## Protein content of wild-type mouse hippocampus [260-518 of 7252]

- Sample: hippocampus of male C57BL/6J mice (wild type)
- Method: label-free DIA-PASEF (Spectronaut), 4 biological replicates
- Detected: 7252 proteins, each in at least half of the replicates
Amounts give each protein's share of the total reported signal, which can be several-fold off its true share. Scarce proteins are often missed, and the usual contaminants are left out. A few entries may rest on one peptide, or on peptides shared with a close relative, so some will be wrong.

Ahcyl2 (Putative adenosylhomocysteinase 3): 740 ppm; Synj1 (Isoform of Q8CHC4, Synaptojanin-1): 740 ppm; Tnr (Tenascin-R): 720 ppm; Mtatp8 (ATP synthase F(0) complex subunit 8): 720 ppm; Mtco1 (Cytochrome c oxidase subunit 1): 710 ppm; Psip1 (PC4 and SFRS1-interacting protein): 710 ppm; Necap1 (Adaptin ear-binding coat-associated protein 1): 710 ppm; Tubb2b (Tubulin beta-2B chain): 710 ppm; Fscn1 (Fascin): 700 ppm; Rdx (Radixin): 700 ppm; Ptprz1 (Receptor-type tyrosine-protein phosphatase zeta): 700 ppm; Gpm6b (Isoform of P35803, Glycoprotein m6b, isoform CRA_g): 690 ppm; Otub1 (Ubiquitin thioesterase OTUB1): 690 ppm; Ank3 (Isoform of G5E8K5, Ankyrin-3): 680 ppm; Aldh5a1 (Succinate-semialdehyde dehydrogenase, mitochondrial): 680 ppm; Atp5f1d (ATP synthase F(1) complex subunit delta, mitochondrial): 680 ppm; Atp2a2 (Sarcoplasmic/endoplasmic reticulum calcium ATPase 2): 670 ppm; Mtco2 (Cytochrome c oxidase subunit 2): 670 ppm; Marcks (Myristoylated alanine-rich C-kinase substrate): 670 ppm; Napa (Alpha-soluble NSF attachment protein): 670 ppm; Retreg1 (Reticulophagy regulator 1): 670 ppm; Dlat (Dihydrolipoyllysine-residue acetyltransferase component of pyruvate dehydrogenase complex, mitochondrial): 670 ppm; Cct3 (T-complex protein 1 subunit gamma): 660 ppm; Bcan (Brevican core protein): 660 ppm; Gdi2 (Rab GDP dissociation inhibitor beta): 660 ppm; Ehd3 (EH domain-containing protein 3): 660 ppm; Nipsnap2 (Isoform of O55126, Glioblastoma amplified sequence): 660 ppm.
Gpd2 (Glycerol-3-phosphate dehydrogenase, mitochondrial): 660 ppm; Ndufc2 (NADH dehydrogenase [ubiquinone] 1 subunit C2): 650 ppm; Pafah1b1 (Platelet-activating factor acetylhydrolase IB subunit beta): 640 ppm; Anp32a (Acidic leucine-rich nuclear phosphoprotein 32 family member A): 640 ppm; Uqcr10 (Cytochrome b-c1 complex subunit 9): 640 ppm; Clta (Isoform of O08585, Clathrin light chain): 630 ppm; Gstp1 (Glutathione S-transferase P 1): 630 ppm; Rab3a (Ras-related protein Rab-3A): 630 ppm; Phyhipl (Phytanoyl-CoA hydroxylase-interacting protein-like): 630 ppm; Map1b (Microtubule-associated protein 1B): 630 ppm; Aak1 (AP2-associated protein kinase 1): 620 ppm; Rab14 (Ras-related protein Rab-14): 620 ppm; Sdhb (Succinate dehydrogenase [ubiquinone] iron-sulfur subunit, mitochondrial): 620 ppm; Pdia3 (Protein disulfide-isomerase A3): 610 ppm; Hspa12a (Heat shock 70 kDa protein 12A): 610 ppm; Ndufb7 (NADH dehydrogenase [ubiquinone] 1 beta subcomplex subunit 7): 610 ppm; C1qbp (Isoform of O35658, Complement component 1 Q subcomponent-binding protein, mitochondrial): 600 ppm; Atp6v1d (V-type proton ATPase subunit D): 600 ppm; Pgrmc1 (Membrane-associated progesterone receptor component 1): 600 ppm; Prdx5 (Peroxiredoxin-5, mitochondrial): 600 ppm; Sfxn3 (Sideroflexin-3): 590 ppm; Septin3 (Neuronal-specific septin-3): 590 ppm; Mag (Myelin-associated glycoprotein): 590 ppm; Hspa4 (Isoform of Q61316, Heat shock 70 kDa protein 4): 590 ppm; Actn4 (Alpha-actinin-4): 590 ppm; Csrp1 (Cysteine and glycine-rich protein 1): 590 ppm; Psap (Isoform of Q61207, Prosaposin): 580 ppm.
Gstm5 (Glutathione S-transferase Mu 5): 580 ppm; Rab11b (Ras-related protein Rab-11B): 580 ppm; Scrn1 (Secernin-1): 580 ppm; Eif5a (Eukaryotic translation initiation factor 5A-1): 580 ppm; Snap91 (Clathrin coat assembly protein AP180): 580 ppm; Bdh1 (D-beta-hydroxybutyrate dehydrogenase, mitochondrial): 580 ppm; Eef1g (Elongation factor 1-gamma): 570 ppm; Dlst (Dihydrolipoyllysine-residue succinyltransferase component of 2-oxoglutarate dehydrogenase complex, mitochondrial): 570 ppm; Ndufa9 (NADH dehydrogenase [ubiquinone] 1 alpha subcomplex subunit 9, mitochondrial): 570 ppm; Ndufs4 (NADH dehydrogenase [ubiquinone] iron-sulfur protein 4, mitochondrial): 560 ppm; Capzb (F-actin-capping protein subunit beta): 560 ppm; Pdxk (Pyridoxal kinase): 560 ppm; Cox7c (Cytochrome c oxidase subunit 7C, mitochondrial): 560 ppm; Nptn (Neuroplastin): 560 ppm; Phb2 (Prohibitin-2): 550 ppm; Pfkl (ATP-dependent 6-phosphofructokinase, liver type): 550 ppm; Cyfip1 (Cytoplasmic FMR1-interacting protein 1): 550 ppm; Hnrnpa3 (Heterogeneous nuclear ribonucleoprotein A3): 550 ppm; Tkt (Transketolase): 550 ppm; Cyc1 (Cytochrome c1, heme protein, mitochondrial): 550 ppm; Hint1 (Adenosine 5'-monophosphoramidase HINT1): 550 ppm; Rack1 (Small ribosomal subunit protein RACK1): 550 ppm; Hsd17b10 (Isoform of O08756, 17beta-hydroxysteroid dehydrogenase type 10/short chain L-3-hydroxyacyl-CoA dehydrogenase): 550 ppm; Rtn4 (Reticulon-4): 550 ppm; Sh3bgrl3 (SH3 domain-binding glutamic acid-rich-like protein 3): 540 ppm; Txn (Thioredoxin): 540 ppm; Aldob (Fructose-bisphosphate aldolase B): 540 ppm.
Sdha (Succinate dehydrogenase [ubiquinone] flavoprotein subunit, mitochondrial): 540 ppm; Hnrnph2 (Heterogeneous nuclear ribonucleoprotein H2): 530 ppm; Ndufb6 (NADH dehydrogenase [ubiquinone] 1 beta subcomplex subunit 6): 530 ppm; Vim (Vimentin): 530 ppm; Dnm1l (Dynamin-1-like protein): 530 ppm; Pcbp2 (Poly(rC)-binding protein 2): 520 ppm; Pea15 (Astrocytic phosphoprotein PEA-15): 520 ppm; Ctbp1 (C-terminal-binding protein 1): 520 ppm; Pafah1b2 (Platelet-activating factor acetylhydrolase IB subunit alpha2): 520 ppm; Ap2a2 (AP-2 complex subunit alpha-2): 520 ppm; Cadps (Calcium-dependent secretion activator 1): 510 ppm; Trip13 (Pachytene checkpoint protein 2 homolog): 510 ppm; Stmn1 (Stathmin): 510 ppm; Cadm3 (Cell adhesion molecule 3): 510 ppm; Rps12 (Small ribosomal subunit protein eS12): 510 ppm; Ak1 (Adenylate kinase isoenzyme 1): 510 ppm; Atp5mg (ATP synthase F(0) complex subunit g, mitochondrial): 510 ppm; Syt2 (Isoform of P46097, Synaptotagmin II): 500 ppm; Cox7a2 (Cytochrome c oxidase subunit 7A2, mitochondrial): 500 ppm; Rps14 (Small ribosomal subunit protein uS11): 500 ppm; Slc6a11 (Sodium- and chloride-dependent GABA transporter 3): 500 ppm; Stx1a (Syntaxin-1A): 500 ppm; Mapk1 (Mitogen-activated protein kinase 1): 500 ppm; Pfkp (ATP-dependent 6-phosphofructokinase, platelet type): 500 ppm; S100b (Protein S100-B): 500 ppm; Stip1 (Stress-induced-phosphoprotein 1): 490 ppm; Gda (Guanine deaminase): 490 ppm.
Ncald (Neurocalcin-delta): 490 ppm; Calr (Calreticulin): 490 ppm; Prrt2 (Proline-rich transmembrane protein 2): 490 ppm; Lasp1 (LIM and SH3 domain protein 1): 490 ppm; Efhd2 (Isoform of Q9D8Y0, EF-hand domain-containing protein D2): 480 ppm; Ndufa12 (NADH dehydrogenase [ubiquinone] 1 alpha subcomplex subunit 12): 480 ppm; Rap1gds1 (Rap1 GTPase-GDP dissociation stimulator 1): 480 ppm; mt-Nd3 (NADH-ubiquinone oxidoreductase chain 3): 480 ppm; Cnih2 (Protein cornichon homolog 2): 480 ppm; Phyhip (Phytanoyl-CoA hydroxylase-interacting protein): 470 ppm; Cct6a (T-complex protein 1 subunit zeta): 470 ppm; Gm17087 (Predicted gene 17087): 470 ppm; Ndufb10 (NADH dehydrogenase [ubiquinone] 1 beta subcomplex subunit 10): 470 ppm; Gm20441 (Predicted gene 20441): 470 ppm; Ca2 (Carbonic anhydrase 2): 470 ppm; Hif1an (Hypoxia-inducible factor 1-alpha inhibitor): 470 ppm; Rab2a (Ras-related protein Rab-2A): 470 ppm; Nckap1 (Nck-associated protein 1): 470 ppm; Aqp4 (Aquaporin-4): 470 ppm; Cadm1 (Isoform of Q8R5M8, Cell adhesion molecule 1): 460 ppm; Hnrnpa1 (Heterogeneous nuclear ribonucleoprotein A1): 460 ppm; Rps20 (Small ribosomal subunit protein uS10): 460 ppm; Tcp1 (T-complex protein 1 subunit alpha): 460 ppm; Apoe (Apolipoprotein E): 460 ppm; Dstn (Destrin): 450 ppm; Tpt1 (Translationally-controlled tumor protein): 450 ppm; Fabp5 (Fatty acid-binding protein 5): 450 ppm.
Rab7a (Ras-related protein Rab-7a): 450 ppm; Ptges3 (Prostaglandin E synthase 3): 450 ppm; Sh3glb2 (Isoform of Q8R3V5, Endophilin-B2): 450 ppm; Bsn (Protein bassoon): 450 ppm; Camkv (CaM kinase-like vesicle-associated protein): 450 ppm; Tufm (Elongation factor Tu, mitochondrial): 450 ppm; Map6 (Microtubule-associated protein 6): 450 ppm; Slc12a5 (Solute carrier family 12 member 5): 450 ppm; Ndufa8 (NADH dehydrogenase [ubiquinone] 1 alpha subcomplex subunit 8): 450 ppm; Igsf8 (Isoform of Q8R366, Immunoglobulin superfamily member 8): 440 ppm; Actg1 (Actin, cytoplasmic 2): 440 ppm; Ube2l3 (Ubiquitin-conjugating enzyme E2 L3): 440 ppm; Matr3 (Matrin-3): 440 ppm; Kif3c (Kinesin-like protein KIF3C): 440 ppm; Cck (Cholecystokinin): 440 ppm; Septin11 (Septin-11): 440 ppm; Actr2 (Actin-related protein 2): 430 ppm; Gap43 (Neuromodulin): 430 ppm; Canx (Calnexin): 430 ppm; Arpc4 (Actin-related protein 2/3 complex subunit 4): 430 ppm; Cttn (Src substrate cortactin): 430 ppm; Rpsa (Small ribosomal subunit protein uS2): 430 ppm; Sirt2 (NAD-dependent protein deacetylase sirtuin-2): 430 ppm; Prdx1 (Peroxiredoxin-1): 430 ppm; Stum (Protein stum homolog): 430 ppm; Myl6 (Myosin light polypeptide 6): 420 ppm; Uqcrh (Cytochrome b-c1 complex subunit 6, mitochondrial): 420 ppm.
Map2k1 (Dual specificity mitogen-activated protein kinase kinase 1): 420 ppm; Ttr (Transthyretin): 420 ppm; Mtch2 (Mitochondrial carrier homolog 2): 420 ppm; Hapln1 (Hyaluronan and proteoglycan link protein 1): 420 ppm; Map2k2 (Dual specificity mitogen-activated protein kinase kinase 2): 420 ppm; Hras (GTPase HRas): 420 ppm; Vamp2 (Vesicle-associated membrane protein 2): 420 ppm; Ndufv1 (NADH dehydrogenase [ubiquinone] flavoprotein 1, mitochondrial): 420 ppm; Pura (Transcriptional activator protein Pur-alpha): 410 ppm; Cap2 (Adenylyl cyclase-associated protein 2): 410 ppm; Ndufb5 (NADH dehydrogenase [ubiquinone] 1 beta subcomplex subunit 5, mitochondrial): 410 ppm; Atp5pb (ATP synthase peripheral stalk subunit b, mitochondrial): 410 ppm; Hnrnpl (Isoform of Q8R081, Heterogeneous nuclear ribonucleoprotein L): 410 ppm; Timm10 (Mitochondrial import inner membrane translocase subunit Tim10): 410 ppm; Arpc5l (Actin-related protein 2/3 complex subunit 5-like protein): 400 ppm; Gls (Glutaminase kidney isoform, mitochondrial): 400 ppm; Gdap1l1 (Ganglioside-induced differentiation-associated protein 1-like 1): 400 ppm; Anks1b (Ankyrin repeat and sterile alpha motif domain-containing protein 1B): 400 ppm; Npepps (Puromycin-sensitive aminopeptidase): 400 ppm; Cadps2 (Calcium-dependent secretion activator 2): 400 ppm; Cyrib (CYFIP-related Rac1 interactor B): 400 ppm; Ndufb9 (NADH dehydrogenase [ubiquinone] 1 beta subcomplex subunit 9): 400 ppm; Nfasc (Isoform of Q810U3, Neurofascin): 400 ppm; Immt (MICOS complex subunit Mic60): 400 ppm; Atp2b3 (Calcium-transporting ATPase): 400 ppm; Cadm2 (Cell adhesion molecule 2): 400 ppm; Rpl13 (Large ribosomal subunit protein eL13): 400 ppm.
Rph3a (Rabphilin-3A): 390 ppm; Arpc3 (Actin-related protein 2/3 complex subunit 3): 390 ppm; H1-3 (Histone H1.3): 390 ppm; Hadhb (Trifunctional enzyme subunit beta, mitochondrial): 390 ppm; Epb41l3 (Band 4.1-like protein 3): 390 ppm; Acat1 (Acetyl-CoA acetyltransferase, mitochondrial): 390 ppm; Hmgb1 (High mobility group protein B1): 390 ppm; Ndufa10 (NADH dehydrogenase [ubiquinone] 1 alpha subcomplex subunit 10, mitochondrial): 390 ppm; Rpl7 (Large ribosomal subunit protein uL30): 390 ppm; Cand1 (Cullin-associated NEDD8-dissociated protein 1): 390 ppm; Pfn1 (Profilin-1): 390 ppm; Slc4a4 (Electrogenic sodium bicarbonate cotransporter 1): 390 ppm; Nup85 (Nuclear pore complex protein Nup85): 390 ppm; Reep5 (Isoform of Q60870, Receptor expression-enhancing protein): 390 ppm; Impa1 (Isoform of O55023, Inositol-1-monophosphatase): 390 ppm; P4hb (Protein disulfide-isomerase): 380 ppm; Dpp6 (A-type potassium channel modulatory protein DPP6): 380 ppm; Srsf3 (Serine/arginine-rich splicing factor 3): 380 ppm; Ube2d2 (Ubiquitin-conjugating enzyme E2 D2): 380 ppm; Rps13 (Small ribosomal subunit protein uS15): 380 ppm; Atp5po (ATP synthase peripheral stalk subunit OSCP, mitochondrial): 380 ppm; Nipsnap1 (Protein NipSnap homolog 1): 380 ppm; Ppp1cc (Serine/threonine-protein phosphatase PP1-gamma catalytic subunit): 380 ppm; Hsp90b1 (Endoplasmin): 380 ppm; Rpl8 (Large ribosomal subunit protein uL2): 380 ppm; Syn3 (Synapsin-3): 380 ppm; Gja1 (Gap junction alpha-1 protein): 380 ppm.
Sirpa (Isoform of P97797, Signal-regulatory protein alpha): 380 ppm; Idh2 (Isocitrate dehydrogenase [NADP], mitochondrial): 380 ppm; Acsl6 (Isoform of Q91WC3, Long chain acyl-CoA synthetase 6 isoform 3): 380 ppm; Ociad2 (OCIA domain-containing protein 2): 380 ppm; Nt5dc3 (5'-nucleotidase domain-containing protein 3): 370 ppm; Ap1m2 (AP-1 complex subunit mu-2): 370 ppm; Bsg (Basigin): 370 ppm; Epb41l1 (Isoform of Q9Z2H5, Band 4.1-like protein 1): 370 ppm; Anxa6 (Annexin A6): 370 ppm; Fxyd1 (Phospholemman): 360 ppm; Map4 (Microtubule-associated protein 4): 360 ppm; Ppid (Peptidyl-prolyl cis-trans isomerase D): 360 ppm; Ctsb (Cathepsin B): 360 ppm; Gnai1 (Guanine nucleotide-binding protein G(i) subunit alpha-1): 360 ppm; Ndufab1 (Acyl carrier protein, mitochondrial): 360 ppm; Ppp2ca (Serine/threonine-protein phosphatase 2A catalytic subunit alpha isoform): 360 ppm; Rplp0 (Large ribosomal subunit protein uL10): 350 ppm; Mapk3 (Mitogen-activated protein kinase 3): 350 ppm; Mapre2 (Isoform of Q8R001, Microtubule-associated protein RP/EB family member 2): 350 ppm; Gria2 (Glutamate receptor 2): 350 ppm; Slc6a1 (Sodium- and chloride-dependent GABA transporter 1): 350 ppm; Ndufb4 (NADH dehydrogenase [ubiquinone] 1 beta subcomplex subunit 4): 350 ppm; Rpl27a (Large ribosomal subunit protein uL15): 350 ppm; Slc1a3 (Excitatory amino acid transporter 1): 350 ppm; Lsamp (Limbic system-associated membrane protein): 350 ppm; Cmpk1 (UMP-CMP kinase): 350 ppm; Rps10 (Small ribosomal subunit protein eS10): 350 ppm.
Dnajc6 (Auxilin): 350 ppm; Ncan (Neurocan core protein): 350 ppm; Gatd3 (Glutamine amidotransferase-like class 1 domain-containing protein 3, mitochondrial): 350 ppm; Dctn2 (Dynactin subunit 2): 350 ppm; Srsf1 (Serine/arginine-rich splicing factor 1): 340 ppm; Hprt1 (Hypoxanthine-guanine phosphoribosyltransferase): 340 ppm; Lxn (Latexin): 340 ppm; Vps35 (Vacuolar protein sorting-associated protein 35): 340 ppm; Hebp1 (Isoform of Q9R257, Heme-binding protein 1): 340 ppm; Atp2b2 (Plasma membrane calcium-transporting ATPase 2): 340 ppm; Sfpq (Splicing factor, proline- and glutamine-rich): 340 ppm; Slc17a7 (Vesicular glutamate transporter 1): 340 ppm; Cplx1 (Complexin-1): 340 ppm; Cct7 (T-complex protein 1 subunit eta): 340 ppm; Endod1 (Endonuclease domain-containing 1 protein): 340 ppm; Sfxn5 (Sideroflexin-5): 340 ppm.